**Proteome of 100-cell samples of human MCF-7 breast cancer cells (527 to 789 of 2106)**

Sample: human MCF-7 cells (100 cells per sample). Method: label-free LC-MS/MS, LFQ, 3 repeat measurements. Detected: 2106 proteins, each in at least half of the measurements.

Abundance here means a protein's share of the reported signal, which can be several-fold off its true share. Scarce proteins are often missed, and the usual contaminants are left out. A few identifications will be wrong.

NUP93 (Nuclear pore complex protein Nup93): 0.032%; DDX39A (ATP-dependent RNA helicase DDX39A): 0.032%; ESD (S-formylglutathione hydrolase): 0.032%; ETFB (Electron transfer flavoprotein subunit beta): 0.032%; PRPS2 (Ribose-phosphate pyrophosphokinase 2): 0.032%; SLC25A24 (Mitochondrial adenyl nucleotide antiporter SLC25A24): 0.032%; IMMT (MICOS complex subunit MIC60): 0.032%; RPS12 (Small ribosomal subunit protein eS12): 0.032%; MAT2A (S-adenosylmethionine synthase isoform type-2): 0.032%; TFG (Protein TFG): 0.032%; SRSF7 (Serine/arginine-rich splicing factor 7): 0.031%; NAA15 (N-alpha-acetyltransferase 15, NatA auxiliary subunit): 0.031%; H1-0 (Histone H1.0): 0.031%; SF3B6 (Splicing factor 3B subunit 6): 0.031%; G3BP1 (Ras GTPase-activating protein-binding protein 1): 0.031%; SMU1 (WD40 repeat-containing protein SMU1): 0.031%; SRP72 (Signal recognition particle subunit SRP72): 0.031%; TMED9 (Transmembrane emp24 domain-containing protein 9): 0.031%; ERP29 (Endoplasmic reticulum resident protein 29): 0.031%; ARPC5L (Actin-related protein 2/3 complex subunit 5-like protein): 0.031%; MYH14 (Myosin-14): 0.03%.
CTNNB1 (Catenin beta-1): 0.03%; ACTR1A (Alpha-centractin): 0.03%; NUDT21 (Cleavage and polyadenylation specificity factor subunit 5): 0.03%; ISYNA1 (Inositol-3-phosphate synthase 1): 0.03%; ATP2A2 (Sarcoplasmic/endoplasmic reticulum calcium ATPase 2): 0.03%; NIBAN2 (Protein Niban 2): 0.03%; OTUB1 (Ubiquitin thioesterase OTUB1): 0.03%; SORD (Sorbitol dehydrogenase): 0.029%; UQCRFS1/UQCRFS1P1 (Cytochrome b-c1 complex subunit Rieske, mitochondrial): 0.029%; PFN2 (Profilin-2): 0.029%; NR2C2AP (Nuclear receptor 2C2-associated protein): 0.029%; PSMA6 (Proteasome subunit alpha type-6): 0.029%; CTBP2 (C-terminal-binding protein 2): 0.029%; SUB1 (Activated RNA polymerase II transcriptional coactivator p15): 0.029%; GSR (Glutathione reductase, mitochondrial): 0.029%; RAB11B/RAB11A (Ras-related protein Rab-11B): 0.029%; CAPZB (F-actin-capping protein subunit beta): 0.029%; MARS1 (Methionine--tRNA ligase, cytoplasmic): 0.029%; RAP1A (Ras-related protein Rap-1A): 0.029%; KIF5B (Kinesin-1 heavy chain): 0.028%; PARK7 (Parkinson disease protein 7): 0.028%.
USP5 (Ubiquitin carboxyl-terminal hydrolase 5): 0.028%; BZW2 (eIF5-mimic protein 1): 0.028%; CAPRIN1 (Caprin-1): 0.028%; CTTN (Src substrate cortactin): 0.028%; BCAP31 (B-cell receptor-associated protein 31): 0.028%; GALNT3 (Polypeptide N-acetylgalactosaminyltransferase 3): 0.028%; TRIM24 (Transcription intermediary factor 1-alpha): 0.028%; KHDRBS1 (KH domain-containing, RNA-binding, signal transduction-associated protein 1): 0.028%; ILF2 (Interleukin enhancer-binding factor 2): 0.028%; UGP2 (UTP--glucose-1-phosphate uridylyltransferase): 0.027%; SRM (Spermidine synthase): 0.027%; U2AF1 (Splicing factor U2AF 35 kDa subunit): 0.027%; CAPZA1 (F-actin-capping protein subunit alpha-1): 0.027%; EIF4G2 (Eukaryotic translation initiation factor 4 gamma 2): 0.027%; RAB8A (Ras-related protein Rab-8A): 0.027%; PSMC5 (26S proteasome regulatory subunit 8): 0.027%; USP7 (Ubiquitin carboxyl-terminal hydrolase 7): 0.027%; PSME3 (Proteasome activator complex subunit 3): 0.027%; AIMP1 (Aminoacyl tRNA synthase complex-interacting multifunctional protein 1): 0.027%; NUDCD1 (NudC domain-containing protein 1): 0.027%; CCAR2 (Cell cycle and apoptosis regulator protein 2): 0.027%.
OPA1 (Dynamin-like GTPase OPA1, mitochondrial): 0.027%; AKR7A2 (Aflatoxin B1 aldehyde reductase member 2): 0.027%; EIF3M (Eukaryotic translation initiation factor 3 subunit M): 0.027%; PSMB4 (Proteasome subunit beta type-4): 0.027%; LXN (Latexin): 0.027%; STRAP (Serine-threonine kinase receptor-associated protein): 0.026%; DCTPP1 (dCTP pyrophosphatase 1): 0.026%; SRSF9 (Serine/arginine-rich splicing factor 9): 0.026%; CDC37 (Hsp90 co-chaperone Cdc37): 0.026%; HDAC1 (Histone deacetylase 1): 0.026%; PELO (Protein pelota homolog): 0.026%; UBR4 (E3 ubiquitin-protein ligase UBR4): 0.026%; DNAJC9 (DnaJ homolog subfamily C member 9): 0.026%; FAR1 (Fatty acyl-CoA reductase 1): 0.026%; LGALS1 (Galectin-1): 0.026%; DNPEP (Aspartyl aminopeptidase): 0.026%; G3BP2 (Ras GTPase-activating protein-binding protein 2): 0.026%; GLRX3 (Glutaredoxin-3): 0.026%; PSMA3 (Proteasome subunit alpha type-3): 0.026%; RALA/RALB (Ras-related protein Ral-A): 0.026%; S100A13 (Protein S100-A13): 0.026%.
GEMIN5 (Gem-associated protein 5): 0.026%; PYGB (Glycogen phosphorylase, brain form): 0.026%; UBTF (Nucleolar transcription factor 1): 0.026%; IDI1 (Isopentenyl-diphosphate Delta-isomerase 1): 0.026%; PAK2 (Serine/threonine-protein kinase PAK 2): 0.026%; DPP3 (Dipeptidyl peptidase 3): 0.026%; DHX15 (ATP-dependent RNA helicase DHX15): 0.026%; NCKAP1 (Nck-associated protein 1): 0.026%; MAPRE1 (Microtubule-associated protein RP/EB family member 1): 0.026%; GSN (Gelsolin): 0.025%; EIF3I (Eukaryotic translation initiation factor 3 subunit I): 0.025%; ETFA (Electron transfer flavoprotein subunit alpha, mitochondrial): 0.025%; MYL12A/MYL12B/MYL9 (Myosin regulatory light chain 12A): 0.025%; HEATR6 (HEAT repeat-containing protein 6): 0.025%; LUC7L2/FMC1 (Putative RNA-binding protein Luc7-like 2): 0.025%; RPRD1B (Regulation of nuclear pre-mRNA domain-containing protein 1B): 0.025%; ADK (Adenosine kinase): 0.025%; MYOF (Myoferlin): 0.025%; IDH1 (Isocitrate dehydrogenase [NADP] cytoplasmic): 0.025%; DLST (Dihydrolipoyllysine-residue succinyltransferase component of 2-oxoglutarate dehydrogenase complex, mitochondrial): 0.025%; ATP5F1C (ATP synthase F(1) complex subunit gamma, mitochondrial): 0.025%.
DCTN1 (Dynactin subunit 1): 0.025%; DERL1 (Derlin-1): 0.025%; UBE2V1/UBE2V2 (Ubiquitin-conjugating enzyme E2 variant 1): 0.025%; RAC1/RAC2/RAC3 (Ras-related C3 botulinum toxin substrate 1): 0.025%; PLK1 (Serine/threonine-protein kinase PLK1): 0.025%; ARPC1A (Actin related protein 2/3 complex subunit 1A): 0.025%; DDOST (Dolichyl-diphosphooligosaccharide--protein glycosyltransferase 48 kDa subunit): 0.025%; MSH2 (DNA mismatch repair protein Msh2): 0.025%; MATR3 (Matrin-3): 0.025%; STUB1 (E3 ubiquitin-protein ligase CHIP): 0.024%; ACO2 (Aconitate hydratase, mitochondrial): 0.024%; UQCR10 (Cytochrome b-c1 complex subunit 9): 0.024%; PTMA (Prothymosin alpha): 0.024%; ASNS (Asparagine synthetase [glutamine-hydrolyzing]): 0.024%; CDC42 (Cell division control protein 42 homolog): 0.024%; ALDH18A1 (Delta-1-pyrroline-5-carboxylate synthase): 0.024%; SART1 (U4/U6.U5 tri-snRNP-associated protein 1): 0.024%; PSMD4 (26S proteasome non-ATPase regulatory subunit 4): 0.024%; ADH5 (Alcohol dehydrogenase class-3): 0.024%; LIG1 (DNA ligase 1): 0.024%; COX4I1 (Cytochrome c oxidase subunit 4 isoform 1, mitochondrial): 0.024%.
UPF1 (Regulator of nonsense transcripts 1): 0.024%; DCXR (L-xylulose reductase): 0.024%; PIP4K2C (Phosphatidylinositol 5-phosphate 4-kinase type-2 gamma): 0.024%; RAD23B (UV excision repair protein RAD23 homolog B): 0.024%; ASS1 (Argininosuccinate synthase): 0.024%; PSMA7 (Proteasome subunit alpha type-7): 0.024%; TXNL1 (Thioredoxin-like protein 1): 0.024%; TRIP6 (Thyroid receptor-interacting protein 6): 0.024%; TXNDC17 (Thioredoxin domain-containing protein 17): 0.023%; TOP2A (DNA topoisomerase 2-alpha): 0.023%; PRDX4 (Peroxiredoxin-4): 0.023%; PTGES3 (Prostaglandin E synthase 3): 0.023%; RHOA/RHOC (Transforming protein RhoA): 0.023%; PSMB6 (Proteasome subunit beta type-6): 0.023%; RTRAF (RNA transcription, translation and transport factor protein): 0.023%; ABHD11 (sn-1-specific diacylglycerol lipase ABHD11): 0.023%; DDX23 (Probable ATP-dependent RNA helicase DDX23): 0.023%; DDX42 (ATP-dependent RNA helicase DDX42): 0.023%; HNRNPDL (Heterogeneous nuclear ribonucleoprotein D-like): 0.023%; QARS1 (Glutamine--tRNA ligase): 0.023%; PLS3 (Plastin-3): 0.023%.
UBE2N/UBE2NL (Ubiquitin-conjugating enzyme E2 N): 0.023%; CACYBP (Calcyclin-binding protein): 0.023%; PCMT1 (Protein-L-isoaspartate(D-aspartate) O-methyltransferase): 0.023%; EIF3F (Eukaryotic translation initiation factor 3 subunit F): 0.023%; ARL1 (ADP-ribosylation factor-like protein 1): 0.023%; EDC4 (Enhancer of mRNA-decapping protein 4): 0.023%; VPS26A (Vacuolar protein sorting-associated protein 26A): 0.023%; ANXA11 (Annexin A11): 0.023%; EIF2S2 (Eukaryotic translation initiation factor 2 subunit 2): 0.023%; RPS6KB1 (Ribosomal protein S6 kinase beta-1): 0.023%; EIF2AK2 (Interferon-induced, double-stranded RNA-activated protein kinase): 0.022%; PSMD6 (26S proteasome non-ATPase regulatory subunit 6): 0.022%; TOMM22 (Mitochondrial import receptor subunit TOM22 homolog): 0.022%; RBM25 (RNA-binding protein 25): 0.022%; EIF3D (Eukaryotic translation initiation factor 3 subunit D): 0.022%; COPZ1 (Coatomer subunit zeta-1): 0.022%; BLVRA (Biliverdin reductase A): 0.022%; RPN2 (Dolichyl-diphosphooligosaccharide--protein glycosyltransferase subunit 2): 0.022%; DKC1 (H/ACA ribonucleoprotein complex subunit DKC1): 0.022%; RSL1D1 (Ribosomal L1 domain-containing protein 1): 0.022%; CTNNBL1 (Beta-catenin-like protein 1): 0.022%.
APEH (Acylamino-acid-releasing enzyme): 0.022%; PDS5A (Sister chromatid cohesion protein PDS5 homolog A): 0.022%; NUP155 (Nuclear pore complex protein Nup155): 0.022%; DLAT (Dihydrolipoyllysine-residue acetyltransferase component of pyruvate dehydrogenase complex, mitochondrial): 0.022%; PLCG1 (1-phosphatidylinositol 4,5-bisphosphate phosphodiesterase gamma-1): 0.022%; NUMA1 (Nuclear mitotic apparatus protein 1): 0.022%; FDPS (Farnesyl pyrophosphate synthase): 0.022%; NACA (Nascent polypeptide-associated complex subunit alpha): 0.022%; NUDC (Nuclear migration protein nudC): 0.022%; PRPF19 (Pre-mRNA-processing factor 19): 0.022%; ACIN1 (Apoptotic chromatin condensation inducer in the nucleus): 0.022%; NASP (Nuclear autoantigenic sperm protein): 0.022%; SRP68 (Signal recognition particle subunit SRP68): 0.021%; RBBP4 (Histone-binding protein RBBP4): 0.021%; EIF1AX/EIF1AY (Eukaryotic translation initiation factor 1A, X-chromosomal): 0.021%; GIPC1 (PDZ domain-containing protein GIPC1): 0.021%; CBX5 (Chromobox protein homolog 5): 0.021%; UBE2M (NEDD8-conjugating enzyme Ubc12): 0.021%; S100A16 (Protein S100-A16): 0.021%; PSMB1 (Proteasome subunit beta type-1): 0.021%; COPS2 (COP9 signalosome complex subunit 2): 0.021%.
RPA3 (Replication protein A 14 kDa subunit): 0.021%; FAM120A (Constitutive coactivator of PPAR-gamma-like protein 1): 0.021%; HNRNPUL2 (Heterogeneous nuclear ribonucleoprotein U-like protein 2): 0.021%; ACTR1B (Beta-centractin): 0.021%; LAP3 (Cytosol aminopeptidase): 0.021%; ANXA4 (Annexin A4): 0.021%; LMAN1 (Protein ERGIC-53): 0.021%; DUT (Deoxyuridine 5'-triphosphate nucleotidohydrolase, mitochondrial): 0.021%; CSNK2A2 (Casein kinase II subunit alpha'): 0.021%; FXR1 (RNA-binding protein FXR1): 0.021%; ABCE1 (ATP-binding cassette sub-family E member 1): 0.021%; DCTN2 (Dynactin subunit 2): 0.021%; HADHB (Trifunctional enzyme subunit beta, mitochondrial): 0.021%; PSMD1 (26S proteasome non-ATPase regulatory subunit 1): 0.021%; PMPCA (Mitochondrial-processing peptidase subunit alpha): 0.021%; ELP1 (Elongator complex protein 1): 0.02%; RAB14 (Ras-related protein Rab-14): 0.02%; UBAP2L (Ubiquitin-associated protein 2-like): 0.02%; CLASP1/CLASP2 (CLIP-associating protein 1): 0.02%; ERH (Enhancer of rudimentary homolog): 0.02%; REEP5 (Receptor expression-enhancing protein 5): 0.02%.
RNMT (mRNA cap guanine-N(7) methyltransferase): 0.02%; MANF (Mesencephalic astrocyte-derived neurotrophic factor): 0.02%; ALDH7A1 (Alpha-aminoadipic semialdehyde dehydrogenase): 0.02%; RPS5 (Small ribosomal subunit protein uS7): 0.02%; HADH (Hydroxyacyl-coenzyme A dehydrogenase, mitochondrial): 0.02%; SCD (Stearoyl-CoA desaturase): 0.02%; OXSR1 (Serine/threonine-protein kinase OSR1): 0.02%; ACTL6A (Actin-like protein 6A): 0.02%; GAA (Lysosomal alpha-glucosidase): 0.02%; GPD1L (Glycerol-3-phosphate dehydrogenase 1-like protein): 0.02%; COPG2 (Coatomer subunit gamma-2): 0.02%; PTGES2 (Prostaglandin E synthase 2): 0.02%; MYH7/MYH6/MYH7B/… (Myosin-7): 0.02%; TPR (Nucleoprotein TPR): 0.02%; HSPE1 (10 kDa heat shock protein, mitochondrial): 0.02%; HP1BP3 (Heterochromatin protein 1-binding protein 3): 0.02%; PSMD12 (26S proteasome non-ATPase regulatory subunit 12): 0.02%; TNPO2 (Transportin-2): 0.02%; CAP1 (Adenylyl cyclase-associated protein 1): 0.02%; UNC45A (Protein unc-45 homolog A): 0.02%; MB (Myoglobin): 0.02%.
RRBP1 (Ribosome-binding protein 1): 0.02%; PTPRF (Receptor-type tyrosine-protein phosphatase F): 0.02%; TRA2A (Transformer-2 protein homolog alpha): 0.02%; DBN1 (Drebrin): 0.02%; EPB41L5 (Band 4.1-like protein 5): 0.02%; SMARCA5 (SWI/SNF-related matrix-associated actin-dependent regulator of chromatin subfamily A member 5): 0.02%; CCDC6 (Coiled-coil domain-containing protein 6): 0.02%; CUL2 (Cullin-2): 0.019%; PTPN1 (Tyrosine-protein phosphatase non-receptor type 1): 0.019%; GLOD4 (Glyoxalase domain-containing protein 4): 0.019%; CKAP4 (Cytoskeleton-associated protein 4): 0.019%; ARF4 (ADP-ribosylation factor 4): 0.019%; PSMC4 (26S proteasome regulatory subunit 6B): 0.019%; PCID2 (PCI domain-containing protein 2): 0.019%; SRRT (Serrate RNA effector molecule homolog): 0.019%; ADSL (Adenylosuccinate lyase): 0.019%; LMNB2 (Lamin-B2): 0.019%; VPS4B (Vacuolar protein sorting-associated protein 4B): 0.019%; SF3A1 (Splicing factor 3A subunit 1): 0.019%; FUBP3 (Far upstream element-binding protein 3): 0.019%; RANGAP1 (Ran GTPase-activating protein 1): 0.019%.
ECI2 (Enoyl-CoA delta isomerase 2): 0.019%; EHD1 (EH domain-containing protein 1): 0.019%; DSP (Desmoplakin): 0.019%; RHEB (GTP-binding protein Rheb): 0.019%; SYPL1 (Synaptophysin-like protein 1): 0.019%; COPS6 (COP9 signalosome complex subunit 6): 0.019%; HYOU1 (Hypoxia up-regulated protein 1): 0.019%; GSS (Glutathione synthetase): 0.019%; FTH1 (Ferritin heavy chain): 0.019%; LRRC47 (Leucine-rich repeat-containing protein 47): 0.019%; PAPSS1 (Bifunctional 3'-phosphoadenosine 5'-phosphosulfate synthase 1): 0.019%.